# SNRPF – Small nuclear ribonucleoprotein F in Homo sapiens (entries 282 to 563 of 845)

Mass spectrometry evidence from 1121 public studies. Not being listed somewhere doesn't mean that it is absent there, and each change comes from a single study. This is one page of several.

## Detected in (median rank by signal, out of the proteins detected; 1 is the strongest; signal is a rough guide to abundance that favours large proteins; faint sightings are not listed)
* H1299 cells: #1600 of 7300 (3 studies, 740 to 1900)
* A549 cells: #1500 of 6200 (25 studies, middle half 1200 to 2300)
* CD4+CCR6+ T cells: #1300 of 5000 (1 study)
* SK-N-SH cells: #1100 of 3300 (1 study)
* SD-1 cells: #1400 of 5700 (1 study)
* RH36 cells: #1200 of 4300 (1 study)
* RPTEC/TERT1 cells: #1100 of 3300 (2 studies, 680 to 1500)
* monocyte-derived mature dendritic cells: #1200 of 3900 (1 study)
* PC-3 cells: #1600 of 6900 (7 studies, 930 to 3300)
* rectal cancer: #1200 of 4000 (1 study)
* NCM460 cells: #700 of 1300 (1 study)
* skin fibroblasts: #1300 of 4400 (7 studies, 950 to 1900)
* PEO1 cells: #1500 of 6300 (1 study)
* gingiva: #730 of 1400 (1 study)
* head and neck squamous cell carcinoma tumor: #1800 of 9200 (1 study)
* menstrual blood-derived mesenchymal stem cells: #690 of 1300 (1 study)
* placental villi: #1100 of 3200 (1 study)
* HFE cells: #790 of 1700 (1 study)
* cerebral organoids: #1500 of 5700 (8 studies, middle half 980 to 2500)
* liver endothelial cells: #1800 of 8400 (1 study)
* LN-229 cells: #870 of 2000 (2 studies, 260 to 1500)
* articular chondrocytes: #1700 of 7200 (1 study)
* C3A cells: #1200 of 3400 (1 study)
* pancreatic neuroendocrine neoplasm: #1700 of 7000 (1 study)
* T cells: #1300 of 4200 (6 studies, 750 to 2600)
* UM-UC-3 cells: #1400 of 5200 (1 study)
* HepG2 cells: #1600 of 6700 (17 studies, middle half 1200 to 2100)
* MOLT-4 cells: #1500 of 5600 (2 studies, 1000 to 2000)
* HPAF-II cells: #1200 of 3800 (2 studies, 650 to 1800)
* adipose-derived stem cells: #1100 of 3100 (1 study)
* HCT-15 cells: #1500 of 5900 (2 studies, 1100 to 2000)
* Caco-2 cells: #1400 of 4900 (6 studies, 770 to 3200)
* PL-21 cells: #1500 of 5700 (1 study)
* BT40 cells: #1400 of 4600 (1 study)
* DKFZ-BT66 cells: #1500 of 5700 (1 study)
* lung: #1300 of 3900 (6 studies, 530 to 3100)
* RS4;11 cells: #1500 of 5800 (1 study)
* RPE1 cells: #1300 of 3800 (4 studies, 950 to 2000)
* PNT1A cells: #1500 of 5300 (1 study)
* pericytes: #1700 of 6500 (1 study)
* enteroids: #1600 of 6300 (1 study)
* MKL-1 cells (Homo sapiens with Merkel cell polyomavirus): #1300 of 3900 (1 study)
* pancreatic tumor: #1800 of 7600 (3 studies, 1100 to 5100)
* foreskin fibroblasts: #1100 of 3000 (3 studies, 990 to 3800)
* SK-MEL-147 cells: #1800 of 8000 (1 study)
* U251 cells: #1500 of 5400 (3 studies, 1500 to 1600)
* SUM159PT cells: #1600 of 6000 (4 studies, 370 to 2900)
* U937 cells: #1500 of 4900 (5 studies, 840 to 1700)
* neutrophils: #1200 of 3200 (3 studies, 490 to 2000)
* embryonic stem cells: #1800 of 7100 (6 studies, 420 to 5900)
* RPMI-8226 cells: #1600 of 6200 (2 studies, 640 to 2700)
* RKO cells: #1600 of 5600 (8 studies, middle half 1500 to 2800)
* AML blasts: #1600 of 5800 (2 studies, 1100 to 2000)
* blood outgrowth endothelial cells: #1900 of 8300 (1 study)
* tumor interstitial fluid: #1000 of 2200 (1 study)
* Calu-3 cells: #1800 of 7400 (2 studies, 960 to 2700)
* AC16 cells: #1700 of 6500 (2 studies, 1000 to 2400)
* paraganglioma: #1300 of 3500 (1 study)
* KG-1a cells: #1600 of 6000 (1 study)
* LNCaP-abl cells: #920 of 1900 (1 study)
* ReN-derived astrocytes: #1000 of 2300 (1 study)
* HPNE cells: #1500 of 4900 (1 study)
* iPSC-derived microglia: #1800 of 6700 (2 studies, 1300 to 2200)
* monocyte-derived dendritic cells: #980 of 2100 (1 study)
* dermal fibroblasts: #1600 of 5800 (7 studies, 530 to 3000)
* sputum: #1100 of 2600 (1 study)
* UT-7 cells: #1600 of 5900 (1 study)
* tonsil: #1300 of 3600 (2 studies, 1100 to 1500)
* left ventricle myocardium: #1100 of 2800 (1 study)
* ML-2 cells: #1600 of 5800 (1 study)
* keratinocytes: #1400 of 4100 (4 studies, 730 to 1900)
* A549 cells (Homo sapiens with Severe acute respiratory syndrome coronavirus 2): #1300 of 3600 (3 studies, 900 to 1500)
* endothelial colony forming cells: #2000 of 8300 (1 study)
* lung endothelial cells: #2000 of 8500 (1 study)
* U1 cells (Homo sapiens with Human immunodeficiency virus 1): #1800 of 6400 (1 study)
* Hs 578T cells: #1600 of 5600 (2 studies, 1600 to 1700)
* HSMM-C3 cells: #1400 of 4100 (1 study)
* H441 cells: #1900 of 7600 (3 studies, 1100 to 3100)
* OCI-Ly1 cells: #2000 of 7900 (1 study)
* hepatic stellate cells: #1800 of 6400 (1 study)
* cerebellum: #1300 of 3300 (2 studies, 820 to 1700)
* colon goblet cells: #1800 of 6800 (1 study)
* anterior lens capsule: #1600 of 5500 (1 study)
* OV81.2 cells: #1900 of 7200 (1 study)
* colorectal tumor: #1400 of 4000 (5 studies, 1100 to 1800)
* kidney endothelial cells: #2100 of 8500 (1 study)
* BLM cells: #2000 of 7700 (1 study)
* small airway: #1100 of 2600 (1 study)
* ovary: #1300 of 3600 (2 studies, 1100 to 1600)
* Huh1 cells: #1700 of 5900 (2 studies, 1300 to 2200)
* OCI-AML2 cells: #1600 of 5200 (2 studies, 610 to 2600)
* H4 neuroglioma cells: #1300 of 3500 (1 study)
* low-grade serous ovarian carcinoma cell lines: #1700 of 5500 (1 study)
* LS174T cells: #1600 of 4700 (2 studies, 680 to 2400)
* A549 cells (Homo sapiens with Influenza A virus): #1900 of 7100 (4 studies, 1600 to 2100)
* gastric cancer cell lines: #2000 of 7500 (1 study)
* MFM223 and MDA-MB-231 cells: #1900 of 6900 (1 study)
* pericytes (Homo sapiens with Human immunodeficiency virus 1 with Severe acute respiratory syndrome coronavirus 2): #1800 of 6500 (1 study)
* A-498 cells: #1700 of 5300 (2 studies, 690 to 2600)
* SW1463 cells: #2100 of 8600 (1 study)
* HUVEC: #1800 of 6000 (7 studies, 620 to 3100)
* LGG275 astrocytoma cells: #1700 of 5300 (1 study)
* PLB-985 cells: #1800 of 5900 (1 study)
* induced regulatory T cells: #1400 of 3500 (1 study)
* hematopoietic stem cells: #1400 of 3500 (1 study)
* PeTa cells: #1400 of 3700 (1 study)
* BPH1 cells: #920 of 1600 (1 study)
* IMR-90 cells: #2000 of 7500 (1 study)
* KBM-7 cells: #2000 of 7500 (1 study)
* U-87 MG cells: #2000 of 7400 (3 studies, 1200 to 2400)
* glioma stem cells: #2200 of 8500 (2 studies, 1000 to 3300)
* iPSC-derived macrophages: #1900 of 6400 (2 studies, 1200 to 2500)
* breast tumor: #1400 of 3700 (4 studies, 270 to 2300)
* iPSC-derived cardiomyocytes: #1800 of 6000 (7 studies, 340 to 2400)
* urinary bladder: #1600 of 4600 (1 study)
* granulosa cells: #1600 of 4600 (3 studies, 930 to 1600)
* placental villi (Homo sapiens with Zika virus): #1300 of 3200 (1 study)
* fibroblasts (Homo sapiens with Human betaherpesvirus 5): #2000 of 6900 (1 study)
* activated CD4+ T cells: #1400 of 3400 (1 study)
* iPSC-derived midbrain dopaminergic neurons: #2000 of 6800 (2 studies, 690 to 3200)
* CD3+ T cells: #1300 of 3100 (1 study)
* THP-1 cells (Homo sapiens with Mycobacterium marinum): #1300 of 3100 (1 study)
* embryoid bodies: #2000 of 7200 (1 study)
* NT2-D1 cells: #1700 of 4800 (1 study)
* brain microvascular endothelial cells: #1700 of 4900 (5 studies, 720 to 1800)
* Burkitt lymphoma tumor: #1700 of 4900 (1 study)
* differentiated SH-SY5Y cells: #880 of 1300 (1 study)
* HGEK-16 gingival keratinocytes (Homo sapiens with Aggregatibacter actinomycetemcomitans): #1400 of 3300 (1 study)
* coronary artery endothelial cells: #1700 of 4700 (3 studies, 430 to 2000)
* iPSC-derived neural stem cells: #940 of 1500 (1 study)
* epidermis: #1000 of 1900 (1 study)
* HGEK-16 gingival keratinocytes (Homo sapiens with Aggregatibacter aphrophilus): #1400 of 3300 (1 study)
* bone marrow plasma cells: #1700 of 4900 (2 studies, 1100 to 2300)
* SaOS-2 cells: #1800 of 5400 (2 studies, 740 to 2900)
* glioblastoma stem cells: #1400 of 3400 (1 study)
* regulatory T cells: #1400 of 3100 (1 study)
* thyroid: #1100 of 1900 (1 study)
* osteosarcoma cells: #2100 of 7100 (1 study)
* high-grade glioma: #1500 of 3500 (2 studies, 1200 to 1700)
* osteoblasts: #2100 of 7100 (1 study)
* myoblasts: #1400 of 3400 (1 study)
* SK-N-SH cells (Homo sapiens with Severe acute respiratory syndrome coronavirus 2): #1700 of 4600 (1 study)
* duodenum: #960 of 1500 (1 study)
* HEL92.1.7 cells: #1900 of 5800 (1 study)
* hepatocytes: #1700 of 4500 (5 studies, 980 to 2300)
* iPSC-derived neural stem cells (Homo sapiens with Dengue virus): #970 of 1500 (1 study)
* SKM-1 cells: #1900 of 6000 (1 study)
* GP2d cells: #2000 of 6200 (1 study)
* SET-2 cells: #1900 of 5900 (1 study)
* KGN cells: #1600 of 4100 (3 studies, 1200 to 1700)
* proximal tubular epithelial cells: #2000 of 6400 (1 study)
* WM239A cells: #2200 of 7200 (1 study)
* blood neutrophils: #1600 of 4000 (7 studies, 900 to 2200)
* NCI-H23 cells: #2000 of 6100 (2 studies, 450 to 3500)
* HepaRG cells: #1200 of 2200 (2 studies)
* bronchial epithelial cells: #1700 of 4600 (2 studies, 810 to 2700)
* A549-ACE2 cells: #1900 of 5700 (3 studies, 850 to 2700)
* neuroblastoma cells: #1600 of 3800 (1 study)
* honeycomb cyst airway: #1500 of 3500 (1 study)
* Calu-3 cells (Homo sapiens with Severe acute respiratory syndrome coronavirus 2): #2200 of 7400 (4 studies, 820 to 2900)
* myoblasts (Homo sapiens with Zika virus): #1500 of 3300 (1 study)
* CD8+ T cells: #1300 of 2600 (1 study)
* cardiac organoids: #1900 of 5200 (2 studies, 1200 to 2600)
* MNT-1 cells: #2000 of 5800 (2 studies, 1600 to 2300)
* QH cells: #1500 of 3500 (1 study)
* SIG-M5 cells: #2000 of 5800 (1 study)
* DAOY cells: #2000 of 5900 (2 studies, 1800 to 2200)
* KG-1 cells: #2000 of 6000 (1 study)
* cortical neurons: #1200 of 2200 (1 study)
* placenta: #1300 of 2500 (1 study)
* patient-derived tumoroids: #2100 of 6600 (1 study)
* NCI-H929 cells: #2400 of 8500 (1 study)
* N/TERT-1 keratinocytes: #2200 of 6900 (1 study)
* JJN-3 cells: #2500 of 8400 (1 study)
* iPSC-derived neural stem cells (Homo sapiens with Zika virus): #1000 of 1500 (1 study)
* aortic endothelial cells: #2100 of 6100 (2 studies, 1900 to 2300)
* low-density neutrophils: #1500 of 3200 (1 study)
* iPSC-derived astrocytes: #2200 of 6800 (4 studies, 780 to 4000)
* pericytes (Homo sapiens with Severe acute respiratory syndrome coronavirus 2): #2200 of 6500 (1 study)
* conventional CD4+ T cells: #1500 of 3000 (1 study)
* medulloblastoma: #2400 of 7700 (2 studies, 1100 to 3700)
* HGEK-16 gingival keratinocytes (Homo sapiens with Aggregatibacter aphrophilus with Aggregatibacter actinomycetemcomitans): #1600 of 3300 (1 study)
* OMM2.3 cells: #1600 of 3300 (1 study)
* glioblastoma cells: #2300 of 6800 (4 studies, 700 to 4000)
* OCI-AML5 cells: #2100 of 5900 (1 study)
* heart left ventricle: #2300 of 6800 (2 studies, 1700 to 2800)
* B cells: #1900 of 4900 (2 studies, 150 to 3700)
* pancreatic duct-like organoids: #2000 of 5200 (2 studies, 1700 to 2300)
* LM3 cells: #2000 of 5300 (1 study)
* gastric tumor tissue immune cells: #1100 of 1600 (1 study)
* induced neurons: #2100 of 5400 (4 studies, 720 to 3100)
* pancreatic tumor epithelium: #1600 of 3200 (1 study)
* giant cell tumor of bone cells: #2300 of 7000 (1 study)
* kidney: #1500 of 3000 (3 studies, 1000 to 3300)
* TT cells: #2500 of 8100 (1 study)
* iPSC-derived cardiac cells: #2300 of 6800 (1 study)
* Purkinje cells: #1600 of 3400 (1 study)
* NCI-H838 cells: #1600 of 3100 (1 study)
* LS1034 cells: #2500 of 7900 (1 study)
* trophoblast stem cells: #2000 of 5200 (2 studies, 1300 to 2800)
* colorectal adenoma: #2000 of 5200 (2 studies, 1300 to 2800)
* Caco-2 cells (Homo sapiens with Severe acute respiratory syndrome coronavirus 2): #2000 of 4900 (3 studies, 1900 to 2900)
* epithelium overlying fibroblastic foci: #1400 of 2500 (1 study)
* right atrial appendage: #1800 of 3900 (1 study)
* cancer cell lines: #2400 of 6900 (2 studies, 860 to 3900)
* intermediate monocytes: #1800 of 4100 (1 study)
* A549 cells (Homo sapiens with Human adenovirus C serotype 5): #2100 of 5600 (1 study)
* SF188 cells: #1500 of 2800 (1 study)
* monocytes: #1700 of 3400 (2 studies, 1600 to 1800)
* colon mucosa: #1900 of 4200 (3 studies, 1700 to 1900)
* femoral artery: #1700 of 3600 (1 study)
* colon: #1900 of 4300 (4 studies, 1000 to 2200)
* cartilage chondrocytes: #1600 of 3100 (1 study)
* craniopharyngioma: #1800 of 3600 (1 study)
* nasal epithelium ALI culture: #1900 of 4300 (1 study)
* A549-ACE2 cells (Homo sapiens with Severe acute respiratory syndrome-related coronavirus): #2200 of 5700 (1 study)
* thyroid gland: #1800 of 4000 (3 studies, 970 to 1900)
* olfactory neuroepithelial cells: #1600 of 2900 (1 study)
* cholangiocytes: #2500 of 7500 (1 study)
* AC16 cells (Homo sapiens with Severe acute respiratory syndrome coronavirus 2): #2000 of 4400 (1 study)
* HGEK-16 gingival keratinocytes: #1700 of 3100 (1 study)
* HK-2 cells (Homo sapiens with Severe acute respiratory syndrome coronavirus 2): #2000 of 4300 (1 study)
* MM6 cells: #2300 of 5900 (1 study)
* SW480 and SW620 cells: #1800 of 3700 (1 study)
* A673 cells: #2300 of 5900 (2 studies, 2200 to 2400)
* esophageal epithelium: #1500 of 2500 (1 study)
* astrocytes (Homo sapiens with Severe acute respiratory syndrome coronavirus 2): #2300 of 5600 (1 study)
* dental pulp stem cells: #2000 of 4400 (1 study)
* naive pluripotent stem cells: #2000 of 4300 (1 study)
* macrophages: #1800 of 3600 (2 studies, 1800 to 1900)
* microglia: #2600 of 7200 (1 study)
* kidney cortex: #2100 of 4600 (2 studies, 1900 to 2400)
* fibroblasts (Homo sapiens with human cytomegalovirus): #2500 of 6600 (1 study)
* mature monocyte-derived dendritic cells: #1900 of 3800 (1 study)
* OMM2.5 cells: #1800 of 3400 (1 study)
* iPSC-derived myoblasts: #2400 of 5700 (1 study)
* iPS cells: #1900 of 3800 (4 studies, 1200 to 2300)
* NB4 cells: #2200 of 4900 (2 studies, 2000 to 2400)
* MDA-MB-435 cells: #1400 of 2000 (1 study)
* NCI-H1975 cells: #2300 of 5500 (2 studies, 2100 to 2600)
* iPSC-derived endothelial cells: #2600 of 6700 (1 study)
* KYSE-270 cells: #2900 of 8300 (1 study)
* astrocytes (Homo sapiens with Human immunodeficiency virus 1 with Severe acute respiratory syndrome coronavirus 2): #2400 of 5600 (1 study)
* nasal epithelium ALI culture (Homo sapiens with Severe acute respiratory syndrome coronavirus 2): #2100 of 4300 (1 study)
* lung tumor: #2400 of 5700 (4 studies, 1400 to 3300)
* pancreatic stellate cells: #2100 of 4200 (1 study)
* mature monocyte-derived dendritic cells (Homo sapiens with human herpesvirus 1): #2000 of 3800 (1 study)
* liver: #2200 of 4800 (12 studies, middle half 2000 to 3100)
* A549-ACE2 cells (Homo sapiens with Severe acute respiratory syndrome coronavirus 2): #2400 of 5700 (3 studies, 940 to 2800)
* pelvis: #2400 of 5400 (1 study)
* brain: #2300 of 5100 (3 studies, 1800 to 4100)
* skin mast cells: #1700 of 2900 (1 study)
* Mono-Mac-6 cells: #2500 of 6000 (1 study)
* colon submucosa/wall: #1800 of 3000 (1 study)
* C-28/I2 cells: #2000 of 3800 (1 study)
* vertebra: #2500 of 5700 (1 study)
* ARPE-19 cells: #2700 of 6600 (2 studies, 1600 to 3800)
* Huh7 cells (Homo sapiens with SARS coronavirus): #2700 of 6500 (1 study)
* aortic valve: #2100 of 3800 (1 study)
* pheochromocytoma cells: #2000 of 3600 (1 study)
* COR-L24 cells: #3100 of 8500 (1 study)
* OECM-1 cells: #2700 of 6700 (1 study)
* frontal cortex: #2500 of 5500 (2 studies, 2200 to 2800)
* oral squamous cell carcinoma: #2300 of 4600 (1 study)
* urothelial tumor cells: #2100 of 3700 (1 study)
* monocytes (Homo sapiens with Zika virus): #1800 of 2800 (1 study)
* SU-DIPGXIII cells: #1800 of 2600 (1 study)
* lymphoblastoid cells: #2100 of 3600 (2 studies, 1500 to 2600)
* olfactory mucosa: #2000 of 3300 (1 study)
* bone marrow mesenchymal stem cells: #2900 of 7100 (1 study)
* BJ-5ta cells: #2800 of 6400 (1 study)
* skin: #2100 of 3600 (6 studies, 1400 to 2900)
* skull: #2300 of 4200 (2 studies, 1900 to 2600)
* exocrine pancreas parenchyma: #2700 of 5900 (1 study)
* MDA-MB-468 cells: #2600 of 5400 (4 studies, 550 to 6700)
* meibomian gland carcinoma cells: #2200 of 3800 (1 study)
* cortical organoids: #2500 of 4900 (2 studies, 1800 to 3200)
* RERF-LC-KJ cells: #2000 of 3300 (1 study)
* KMS-34 cells: #2400 of 4700 (1 study)
* hepatocyte spheroids: #2000 of 3100 (1 study)
* bronchial epithelial cells (Homo sapiens with Severe acute respiratory syndrome-related coronavirus): #2700 of 5400 (1 study)
* olfactory bulb: #2100 of 3300 (1 study)